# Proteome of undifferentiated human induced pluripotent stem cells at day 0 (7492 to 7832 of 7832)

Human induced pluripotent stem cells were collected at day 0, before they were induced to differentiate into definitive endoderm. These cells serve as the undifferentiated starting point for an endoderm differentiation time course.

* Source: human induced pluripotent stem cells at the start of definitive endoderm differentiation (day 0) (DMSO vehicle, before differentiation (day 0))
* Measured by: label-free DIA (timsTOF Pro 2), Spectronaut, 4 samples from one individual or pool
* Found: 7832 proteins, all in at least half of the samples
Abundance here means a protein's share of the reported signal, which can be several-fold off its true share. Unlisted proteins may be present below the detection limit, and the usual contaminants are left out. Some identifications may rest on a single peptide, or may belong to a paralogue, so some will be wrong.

| Gene | Protein id | Abundance (ppm) | Detected in |
| --- | --- | --- | --- |
| PRKAR1B | P31321 | 6.9 | 4/4 |
| ACP5 | P13686 | 6.9 | 4/4 |
| THBS2 | P35442 | 6.9 | 4/4 |
| TROAP | Q12815 | 6.9 | 4/4 |
| BMP3 | P12645 | 6.9 | 2/4 |
| FAM200C | Q8IZ13 | 6.9 | 4/4 |
| ZNF114 | Q8NC26 | 6.8 | 4/4 |
| WHR1 | P49842 | 6.8 | 4/4 |
| GGACT | Q9BVM4 | 6.8 | 3/4 |
| PLEKHA7 | Q6IQ23 | 6.7 | 4/4 |
| RNF216 | Q9NWF9 | 6.7 | 3/4 |
| C6orf89 | Q6UWU4 | 6.7 | 4/4 |
| RFX5 | P48382 | 6.7 | 4/4 |
| RTTN | Q86VV8 | 6.7 | 4/4 |
| DTWD1 | Q8N5C7 | 6.7 | 4/4 |
| TRAF7 | Q6Q0C0 | 6.7 | 4/4 |
| MT1F | P04733 | 6.6 | 4/4 |
| COX10 | Q12887 | 6.6 | 4/4 |
| SIPA1L2 | Q9P2F8 | 6.6 | 4/4 |
| SGK3 | Q96BR1 | 6.6 | 4/4 |
| DCP1A | Q9NPI6 | 6.6 | 4/4 |
| ANTXR2 | P58335 | 6.6 | 4/4 |
| HEXIM2 | Q96MH2 | 6.6 | 4/4 |
| ENTPD4 | Q9Y227 | 6.5 | 2/4 |
| ADCY2 | Q08462 | 6.5 | 4/4 |
| AP4B1 | Q9Y6B7 | 6.5 | 4/4 |
| ESCO1 | Q5FWF5 | 6.5 | 4/4 |
| SYN3 | O14994 | 6.5 | 4/4 |
| NUDT7 | P0C024 | 6.5 | 4/4 |
| KANSL1L | A0AUZ9 | 6.5 | 3/4 |
| CHFR | Q96EP1 | 6.5 | 4/4 |
| R3HDM2 | Q9Y2K5 | 6.4 | 4/4 |
| ZSCAN21 | Q9Y5A6 | 6.4 | 2/4 |
| HAUS7 | Q99871 | 6.4 | 4/4 |
| KIF7 | Q2M1P5 | 6.4 | 4/4 |
| SLC25A20 | O43772 | 6.4 | 4/4 |
| GPAM | Q9HCL2 | 6.4 | 4/4 |
| HYI | Q5T013 | 6.4 | 3/4 |
| HNRNPCL3/HNRNPCL4 | B7ZW38 | 6.4 | 2/4 |
| SLC25A44 | Q96H78 | 6.4 | 4/4 |
| LTBP2 | Q14767 | 6.3 | 3/4 |
| SIPA1 | Q96FS4 | 6.3 | 4/4 |
| TANC1 | Q9C0D5 | 6.3 | 4/4 |
| SMURF1 | Q9HCE7 | 6.3 | 3/4 |
| TFDP1 | Q14186 | 6.3 | 4/4 |
| SLC35E1 | Q96K37 | 6.3 | 4/4 |
| TATDN3 | Q17R31 | 6.3 | 4/4 |
| CARD19 | Q96LW7 | 6.3 | 4/4 |
| SLC27A1 | Q6PCB7 | 6.3 | 4/4 |
| DCUN1D4 | Q92564 | 6.3 | 3/4 |
| CENPL | Q8N0S6 | 6.3 | 4/4 |
| DGUOK | Q16854 | 6.3 | 4/4 |
| HSCB | Q8IWL3 | 6.3 | 4/4 |
| CTDSPL | O15194 | 6.3 | 4/4 |
| CACNB3 | P54284 | 6.3 | 4/4 |
| RLF | Q13129 | 6.2 | 4/4 |
| SRR | Q9GZT4 | 6.2 | 4/4 |
| CLGN | O14967 | 6.2 | 4/4 |
| CDC26 | Q8NHZ8 | 6.2 | 2/4 |
| MBOAT2 | Q6ZWT7 | 6.2 | 4/4 |
| MICAL3 | Q7RTP6 | 6.2 | 4/4 |
| AEN | Q8WTP8 | 6.2 | 4/4 |
| BTBD9 | Q96Q07 | 6.2 | 2/4 |
| SFT2D2 | O95562 | 6.1 | 4/4 |
| SH2D3A | Q9BRG2 | 6.1 | 4/4 |
| MGAT5 | Q09328 | 6.1 | 4/4 |
| ZNF320 | A2RRD8 | 6.1 | 4/4 |
| ZZZ3 | Q8IYH5 | 6.1 | 4/4 |
| UBASH3B | Q8TF42 | 6.1 | 4/4 |
| DOP1A | Q5JWR5 | 6 | 4/4 |
| PLXNB1 | O43157 | 6 | 4/4 |
| FHIP2B | Q86V87 | 6 | 4/4 |
| ZMAT5 | Q9UDW3 | 6 | 3/4 |
| IFI16 | Q16666 | 6 | 3/4 |
| ANKRD27 | Q96NW4 | 6 | 4/4 |
| DOK1 | Q99704 | 6 | 4/4 |
| NFKB1 | P19838 | 5.9 | 4/4 |
| HECA | Q9UBI9 | 5.9 | 4/4 |
| TNFAIP2 | Q03169 | 5.9 | 4/4 |
| ANKRD54 | Q6NXT1 | 5.9 | 4/4 |
| SULT1A2 | P50226 | 5.9 | 4/4 |
| DSEL | Q8IZU8 | 5.9 | 3/4 |
| RFXAP | O00287 | 5.9 | 4/4 |
| ADAM15 | Q13444 | 5.8 | 4/4 |
| SOX9 | P48436 | 5.8 | 4/4 |
| COMMD8 | Q9NX08 | 5.8 | 2/4 |
| KXD1 | Q9BQD3 | 5.8 | 3/4 |
| PLEKHB2 | Q96CS7 | 5.8 | 3/4 |
| GDF15 | Q99988 | 5.8 | 3/4 |
| SIK2 | Q9H0K1 | 5.8 | 4/4 |
| UBE3B | Q7Z3V4 | 5.8 | 4/4 |
| FCSK | Q8N0W3 | 5.8 | 4/4 |
| HMGN3 | Q15651 | 5.7 | 4/4 |
| DMTF1 | Q9Y222 | 5.7 | 4/4 |
| PCDHGC4 | Q9Y5F7 | 5.7 | 4/4 |
| TPGS1 | Q6ZTW0 | 5.7 | 4/4 |
| IFT81 | Q8WYA0 | 5.7 | 4/4 |
| GAL3ST3 | Q96A11 | 5.7 | 4/4 |
| MED11 | Q9P086 | 5.7 | 2/4 |
| ST3GAL2 | Q16842 | 5.7 | 2/4 |
| FANCA | O15360 | 5.7 | 4/4 |
| SARG | Q9BW04 | 5.7 | 4/4 |
| RIPOR1 | Q6ZS17 | 5.6 | 4/4 |
| BMI1 | P35226 | 5.6 | 4/4 |
| PSEN2 | P49810 | 5.6 | 3/4 |
| ZNF791 | Q3KP31 | 5.6 | 4/4 |
| LIG4 | P49917 | 5.6 | 2/4 |
| NODAL | Q96S42 | 5.6 | 3/4 |
| ZNF358 | Q9NW07 | 5.6 | 4/4 |
| LOXL2 | Q9Y4K0 | 5.6 | 4/4 |
| ATG13 | O75143 | 5.6 | 2/4 |
| FRAT2/FRAT1 | O75474 | 5.5 | 4/4 |
| LHX5 | Q9H2C1 | 5.5 | 4/4 |
| MGAM2 | Q2M2H8 | 5.5 | 2/4 |
| CHCHD4 | Q8N4Q1 | 5.5 | 4/4 |
| PLP1 | P60201 | 5.5 | 2/4 |
| MROH1 | Q8NDA8 | 5.5 | 4/4 |
| THAP4 | Q8WY91 | 5.5 | 4/4 |
| MOAP1 | Q96BY2 | 5.4 | 3/4 |
| ZNF263 | O14978 | 5.4 | 4/4 |
| IFT70A/IFT70B | Q86WT1 | 5.4 | 4/4 |
| ZNF277 | Q9NRM2 | 5.4 | 4/4 |
| TMEM35B | Q8NCS4 | 5.4 | 4/4 |
| COL4A1 | P02462 | 5.4 | 4/4 |
| SSH2 | Q76I76 | 5.4 | 4/4 |
| TTC12 | Q9H892 | 5.4 | 4/4 |
| FAM171A1 | Q5VUB5 | 5.4 | 3/4 |
| DUSP11 | O75319 | 5.4 | 4/4 |
| RNF170 | Q96K19 | 5.3 | 3/4 |
| ZNF664 | Q8N3J9 | 5.3 | 3/4 |
| EFR3B | Q9Y2G0 | 5.3 | 3/4 |
| CLN3 | Q13286 | 5.3 | 4/4 |
| ZNF280B | Q86YH2 | 5.3 | 4/4 |
| RTL8A | Q9BWD3 | 5.3 | 4/4 |
| MAGI2 | Q86UL8 | 5.2 | 4/4 |
| ATP7B | P35670 | 5.2 | 4/4 |
| TPPP3 | Q9BW30 | 5.2 | 3/4 |
| SPAG1 | Q07617 | 5.2 | 4/4 |
| ODAD2 | Q5T2S8 | 5.2 | 4/4 |
| SYDE1 | Q6ZW31 | 5.2 | 4/4 |
| TRPC4 | Q9UBN4 | 5.2 | 4/4 |
| TTC14 | Q96N46 | 5.2 | 4/4 |
| IRF2 | P14316 | 5.2 | 2/4 |
| KDELR3 | O43731 | 5.2 | 4/4 |
| ZNF761 | Q86XN6 | 5.2 | 4/4 |
| PRR12 | Q9ULL5 | 5.2 | 4/4 |
| PALB2 | Q86YC2 | 5.1 | 4/4 |
| ZNF384 | Q8TF68 | 5.1 | 4/4 |
| RIT1 | Q92963 | 5.1 | 4/4 |
| LIAS | O43766 | 5.1 | 4/4 |
| POLM | Q9NP87 | 5.1 | 3/4 |
| IFT88 | Q13099 | 5.1 | 2/4 |
| ARL2BP | Q9Y2Y0 | 5.1 | 4/4 |
| HASPIN | Q8TF76 | 5.1 | 4/4 |
| ADCK1 | Q86TW2 | 5.1 | 4/4 |
| CENPP | Q6IPU0 | 5 | 4/4 |
| SATB1 | Q01826 | 5 | 4/4 |
| EIF4EBP2 | Q13542 | 5 | 3/4 |
| EIF4EBP1 | Q13541 | 5 | 4/4 |
| COL2A1 | P02458 | 5 | 3/4 |
| TAX1BP1 | Q86VP1 | 5 | 4/4 |
| NACA2 | Q9H009 | 5 | 3/4 |
| TUBGCP5 | Q96RT8 | 5 | 3/4 |
| ZNF708 | P17019 | 5 | 4/4 |
| PLA2G4A | P47712 | 4.9 | 4/4 |
| NAA80 | Q93015 | 4.9 | 4/4 |
| SLC38A4 | Q969I6 | 4.9 | 4/4 |
| SMOX | Q9NWM0 | 4.9 | 4/4 |
| BRMS1L | Q5PSV4 | 4.9 | 3/4 |
| OPTN | Q96CV9 | 4.9 | 4/4 |
| CTNNAL1 | Q9UBT7 | 4.9 | 4/4 |
| TMEM30B | Q3MIR4 | 4.9 | 4/4 |
| TFDP2 | Q14188 | 4.9 | 4/4 |
| GAL3ST1 | Q99999 | 4.9 | 4/4 |
| YAE1 | Q9NRH1 | 4.9 | 4/4 |
| SLC36A4 | Q6YBV0 | 4.9 | 4/4 |
| NFKBIL1 | Q9UBC1 | 4.9 | 4/4 |
| CRHR2 | Q13324 | 4.8 | 2/4 |
| EEF2KMT | Q96G04 | 4.8 | 4/4 |
| MTFR2 | Q6P444 | 4.8 | 4/4 |
| SPIRE1 | Q08AE8 | 4.8 | 4/4 |
| EPM2A | O95278 | 4.8 | 3/4 |
| TMEM186 | Q96B77 | 4.8 | 3/4 |
| INPP1 | P49441 | 4.7 | 4/4 |
| FANCM | Q8IYD8 | 4.7 | 4/4 |
| RPUSD1 | Q9UJJ7 | 4.7 | 3/4 |
| ATL1 | Q8WXF7 | 4.7 | 4/4 |
| VWDE | Q8N2E2 | 4.6 | 4/4 |
| USP44 | Q9H0E7 | 4.6 | 4/4 |
| ZNF674/KRBOX4 | Q2M3X9 | 4.6 | 3/4 |
| ANAPC11 | Q9NYG5 | 4.6 | 4/4 |
| MYMX | A0A1B0GTQ4 | 4.6 | 4/4 |
| SMUG1 | Q53HV7 | 4.6 | 4/4 |
| DGKE | P52429 | 4.6 | 4/4 |
| CCL26 | Q9Y258 | 4.6 | 3/4 |
| TMEM120B | A0PK00 | 4.5 | 4/4 |
| PDK2 | Q15119 | 4.5 | 4/4 |
| MAN1A1 | P33908 | 4.5 | 3/4 |
| VWA1 | Q6PCB0 | 4.5 | 3/4 |
| FOXO3 | O43524 | 4.5 | 4/4 |
| GPC6 | Q9Y625 | 4.5 | 4/4 |
| IKZF4 | Q9H2S9 | 4.5 | 2/4 |
| TAPT1 | Q6NXT6 | 4.4 | 3/4 |
| TUBE1 | Q9UJT0 | 4.4 | 3/4 |
| DGKQ | P52824 | 4.4 | 4/4 |
| TBC1D14 | Q9P2M4 | 4.4 | 4/4 |
| ZKSCAN8 | Q15776 | 4.4 | 4/4 |
| DNAH9 | Q9NYC9 | 4.3 | 4/4 |
| LDLRAP1 | Q5SW96 | 4.3 | 4/4 |
| FGF12 | P61328 | 4.3 | 4/4 |
| ACP3 | P15309 | 4.2 | 4/4 |
| ALPK3 | Q96L96 | 4.2 | 4/4 |
| WASF3 | Q9UPY6 | 4.2 | 4/4 |
| TP53 | P04637 | 4.2 | 4/4 |
| CNST | Q6PJW8 | 4.2 | 2/4 |
| KATNBL1 | Q9H079 | 4.2 | 4/4 |
| FEZ1 | Q99689 | 4.2 | 2/4 |
| ACP6 | Q9NPH0 | 4.2 | 3/4 |
| LAGE3 | Q14657 | 4.1 | 4/4 |
| MRTFB | Q9ULH7 | 4.1 | 4/4 |
| GNA12 | Q03113 | 4.1 | 4/4 |
| CLTCL1 | P53675 | 4.1 | 4/4 |
| MAML1 | Q92585 | 4.1 | 4/4 |
| UPP2 | O95045 | 4.1 | 4/4 |
| KREMEN2 | Q8NCW0 | 4.1 | 4/4 |
| LEPROTL1 | O95214 | 4 | 4/4 |
| ZNF460 | Q14592 | 4 | 4/4 |
| EFNA5 | P52803 | 4 | 2/4 |
| TRMT44 | Q8IYL2 | 4 | 4/4 |
| NOVA1 | P51513 | 4 | 4/4 |
| TFPI2 | P48307 | 4 | 3/4 |
| SNRNP35 | Q16560 | 3.9 | 4/4 |
| ZNF100 | Q8IYN0 | 3.9 | 3/4 |
| CLCN4 | P51793 | 3.9 | 4/4 |
| TOPORS | Q9NS56 | 3.9 | 3/4 |
| PLA2G6 | O60733 | 3.9 | 4/4 |
| SLC30A6 | Q6NXT4 | 3.9 | 3/4 |
| LRIG3 | Q6UXM1 | 3.9 | 2/4 |
| MAP3K13/MAP3K12 | O43283 | 3.9 | 3/4 |
| DIPK1A | Q5T7M9 | 3.8 | 2/4 |
| WFDC2 | Q14508 | 3.8 | 4/4 |
| TBX3 | O15119 | 3.8 | 2/4 |
| FBXW8 | Q8N3Y1 | 3.8 | 4/4 |
| TTC33 | Q6PID6 | 3.8 | 4/4 |
| GTDC1 | Q4AE62 | 3.7 | 3/4 |
| BMP7 | P18075 | 3.7 | 4/4 |
| ZNF91 | Q05481 | 3.7 | 4/4 |
| WLS | Q5T9L3 | 3.7 | 4/4 |
| RAB27A | P51159 | 3.7 | 2/4 |
| SOAT1 | P35610 | 3.6 | 4/4 |
| CIMIP5 | Q96LR7 | 3.6 | 2/4 |
| AMOTL1 | Q8IY63 | 3.5 | 3/4 |
| ASPHD2 | Q6ICH7 | 3.5 | 4/4 |
| KAT6A | Q92794 | 3.5 | 2/4 |
| CLK4 | Q9HAZ1 | 3.5 | 4/4 |
| SLC7A6 | Q92536 | 3.5 | 4/4 |
| FCER2 | P06734 | 3.5 | 3/4 |
| MBP | P02686 | 3.5 | 4/4 |
| LPIN3 | Q9BQK8 | 3.5 | 3/4 |
| OTX2 | P32243 | 3.4 | 4/4 |
| CEND1 | Q8N111 | 3.4 | 4/4 |
| LAMC3 | Q9Y6N6 | 3.4 | 2/4 |
| MSL3 | Q8N5Y2 | 3.4 | 4/4 |
| STARD5 | Q9NSY2 | 3.4 | 4/4 |
| FAM210B | Q96KR6 | 3.4 | 4/4 |
| ITGB3BP | Q13352 | 3.4 | 4/4 |
| ZFP3 | Q96NJ6 | 3.3 | 3/4 |
| TIMP2 | P16035 | 3.2 | 3/4 |
| STK36 | Q9NRP7 | 3.2 | 4/4 |
| TMEM141 | Q96I45 | 3.2 | 2/4 |
| IL17RD | Q8NFM7 | 3.2 | 2/4 |
| SCRN3 | Q0VDG4 | 3.2 | 4/4 |
| PCDH10 | Q9P2E7 | 3.1 | 2/4 |
| TTLL13 | A6NNM8 | 3.1 | 4/4 |
| GDPGP1 | Q6ZNW5 | 3.1 | 4/4 |
| ZNF765 | Q7L2R6 | 3.1 | 4/4 |
| CACNA1D | Q01668 | 3.1 | 3/4 |
| DACH2 | Q96NX9 | 3.1 | 3/4 |
| TMEM98 | Q9Y2Y6 | 3 | 3/4 |
| NKX2-8/NKX2-2 | O15522 | 3 | 4/4 |
| CMC4 | P56277 | 3 | 4/4 |
| SLC22A4 | Q9H015 | 3 | 2/4 |
| PXMP4 | Q9Y6I8 | 3 | 4/4 |
| TNFRSF10C | O14798 | 3 | 4/4 |
| CEP95 | Q96GE4 | 2.9 | 3/4 |
| TIAM2 | Q8IVF5 | 2.8 | 3/4 |
| ABCC3 | O15438 | 2.8 | 2/4 |
| FOXA3 | P55318 | 2.7 | 3/4 |
| CCDC168 | Q8NDH2 | 2.7 | 4/4 |
| SLC35A2 | P78381 | 2.6 | 2/4 |
| C5orf24 | Q7Z6I8 | 2.6 | 4/4 |
| HESX1 | Q9UBX0 | 2.6 | 4/4 |
| ZNF518B | Q9C0D4 | 2.5 | 3/4 |
| LRRC8C | Q8TDW0 | 2.5 | 2/4 |
| ZNF391 | Q9UJN7 | 2.4 | 2/4 |
| FAM89A | Q96GI7 | 2.4 | 3/4 |
| RGPD5 | Q99666 | 2.3 | 3/4 |
| ZDHHC21 | Q8IVQ6 | 2.3 | 3/4 |
| TGM2 | P21980 | 2.3 | 2/4 |
| PNMA8B | Q9ULN7 | 2.3 | 3/4 |
| ZNF580 | Q9UK33 | 2.3 | 2/4 |
| PDSS1 | Q5T2R2 | 2.2 | 3/4 |
| SYNJ1 | O43426 | 2.2 | 2/4 |
| ZNF417 | Q8TAU3 | 2.2 | 2/4 |
| KDF1 | Q8NAX2 | 2.2 | 4/4 |
| GPR87 | Q9BY21 | 2.1 | 3/4 |
| ZNF582 | Q96NG8 | 2.1 | 4/4 |
| FRMD5 | Q7Z6J6 | 1.9 | 3/4 |
| ADARB1 | P78563 | 1.9 | 4/4 |
| RNLS | Q5VYX0 | 1.9 | 3/4 |
| UBA52 | P62987 | 1.7 | 3/4 |
| ARL10 | Q8N8L6 | 1.7 | 3/4 |
| BBS7 | Q8IWZ6 | 1.6 | 3/4 |
| AMOTL2 | Q9Y2J4 | 1.5 | 2/4 |
| ZNF429 | Q86V71 | 1.5 | 4/4 |
| PSTPIP2 | Q9H939 | 1.5 | 2/4 |
| ZNF721 | Q8TF20 | 1.5 | 4/4 |
| SPRED1 | Q7Z699 | 1.5 | 2/4 |
| ASTN1 | O14525 | 1.4 | 2/4 |
| BRF2 | Q9HAW0 | 1.4 | 4/4 |
| ADAMTS12 | P58397 | 1.3 | 2/4 |
| GAS6 | Q14393 | 1.3 | 2/4 |
| C12orf60 | Q5U649 | 1.3 | 2/4 |
| ITGA4 | P13612 | 1.3 | 2/4 |
| LHFPL2 | Q6ZUX7 | 1.2 | 2/4 |
| MDM4 | O15151 | 1.2 | 4/4 |
| DENND5B | Q6ZUT9 | 1.2 | 2/4 |
| PRADC1 | Q9BSG0 | 1.1 | 4/4 |
| ZSCAN20/ZFP37 | P17040 | 1.1 | 3/4 |
| SCAPER | Q9BY12 | 1 | 2/4 |
| SORCS1 | Q8WY21 | 1 | 3/4 |
| TAF13 | Q15543 | 0.96 | 2/4 |
| ATXN7L3 | Q14CW9 | 0.9 | 4/4 |
| SHISA5 | Q8N114 | 0.88 | 3/4 |
| SNX16 | P57768 | 0.86 | 3/4 |
| Q5PR19 | Q5PR19 | 0.77 | 2/4 |
| SLC36A1 | Q7Z2H8 | 0.75 | 2/4 |
| MAP3K11 | Q16584 | 0.72 | 2/4 |
| CCDC178 | Q5BJE1 | 0.62 | 2/4 |
| CDC14A | Q9UNH5 | 0.61 | 3/4 |
| PPP1R9B | Q96SB3 | 0.56 | 2/4 |